# Fatty acids and eicosanoids in pooled human reference plasma (NIST SRM 1950)

NIST SRM 1950 is a standard reference plasma pooled from 100 adults aged 40 to 50, with roughly equal numbers of men and women, whose ethnicity reflects the US population. It was made so that laboratories can compare metabolite measurements on a common material. This page covers fatty acids and their oxygenated derivatives (eicosanoids and other oxylipins) measured by liquid chromatography–mass spectrometry.

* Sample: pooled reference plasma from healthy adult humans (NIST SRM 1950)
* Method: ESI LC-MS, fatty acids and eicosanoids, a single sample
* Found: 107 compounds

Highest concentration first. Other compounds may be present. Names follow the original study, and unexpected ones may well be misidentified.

Oleic acid; Palmitic acid; Stearic acid; Linoleic acid; Palmitoleic acid; Myristic acid; Arachidonic acid; Margaric acid; 10Z-Heptadecenoic acid; gamma-Linolenic acid; DHA; Lauric acid; Pentadecanoic acid; Dihomo-gamma-linolenic acid; EPA; DPA; Adrenic acid; 11,14-Eicosadienoic acid; 11,14,17-Eicosatrienoic acid; Lignoceric acid; Arachidic acid; Behenic acid; alpha-Linolenic acid; Cerotic acid; Mead acid; Nervonic acid; Tricosanoic acid; Erucic acid.
Stearidonic acid; 5-HETE; 13,16-Docosadienoic acid; 13-HODE; 9-HODE; 4-HDoHE; 12,13-DiHOME; 12-HETE; 13,16,19-Docosatrienoic acid; 12-HHTrE; 15-Deoxy-delta12,14-PGD2; 14,15-EpETrE; 9-HETE; 14-HDoHE; 14,15-DiHETrE; 19,20-DiHDPE; 20-HETE; 15-HETE; 8-HETE; 11-HETE; 5-HEPE; 5,6-DiHETrE; 5,15-DiHETE; 12-HEPE; 11,12-DiHETrE; 8,9-DiHETrE; 13-HOTrE(gamma); 9-HOTrE.
13-HOTrE; 13-OxoODE; 15-HETrE; 13,14-Dihydro-15-keto-PGE2; 5-iPF2alpha-VI; Tetranor-12-HETE; 8-HDoHE; 18-HETE; 16-HETE; 5-HETrE; 16(17)-EpDPE; 13,14-Dihydro-15-keto-PGF2alpha; 20-HDoHE; 12-epi-LTB4; 11beta-PGF2; 15-Keto-PGF2alpha; PGD2; 16-HDoHE; 15-HEPE; 17-HDoHE; 13-HDoHE; 11-HDoHE; 8-iso-PGF2alpha; 18-HEPE; 11beta-PGE2; 7-HDoHE; 8-HETrE; PGD3.
17-HETE; 5,6-EpETrE; 6-trans-LTB4; 6-trans-12-epi-LTB4; 15-Deoxy-delta12,14-PGJ2; 10-HDoHE; 15-OxoETE; 9-HEPE; Lipoxin A4; PGF2alpha; 13,14-Dihydro-15-keto-PGD2; LTC4; Bicyclo-PGE2; 2,3-Dinor-11beta-PGF2alpha; PGE2; LTB4; TXB2; PGJ2; 15-Keto-PGF1alpha; LTE4; TXB3; 11-trans-LTC4; PGD1.

Oleic, palmitic and stearic acids lead the list, and polyunsaturated fatty acids such as arachidonic acid, DHA and EPA come well behind. Oxylipins such as HETEs, HODEs and prostaglandins are present only at trace levels, roughly two to four orders of magnitude below the parent fatty acids. Some plasma oxylipins can form or break down during blood collection and storage, so their levels partly reflect sample handling.